## EIF1AX (Eukaryotic translation initiation factor 4C) in Gallus gallus

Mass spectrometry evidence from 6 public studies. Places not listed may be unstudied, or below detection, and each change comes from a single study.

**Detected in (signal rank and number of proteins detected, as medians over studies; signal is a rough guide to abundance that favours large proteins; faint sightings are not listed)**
midbrain: no. 580 of 5800 (1 study)
bursa of Fabricius (Gallus gallus with Reticuloendotheliosis virus): no. 690 of 5600 (1 study)
DT40 cells: no. 600 of 4100 (1 study)
chondrogenic micromass culture: no. 990 of 5900 (1 study)
brain: no. 1400 of 6300 (1 study)
liver: no. 1400 of 5300 (1 study)

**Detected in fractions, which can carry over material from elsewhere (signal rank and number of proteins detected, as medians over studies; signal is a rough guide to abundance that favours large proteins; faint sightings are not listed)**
DT40 cells, chromatin: no. 1100 of 4200 (1 study)

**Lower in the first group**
day 6 vs day 1 of chondrogenic culture, in chondrogenic micromass cultures from chicken embryonic limb bud chondroprogenitor cells: 1.7x (n=3)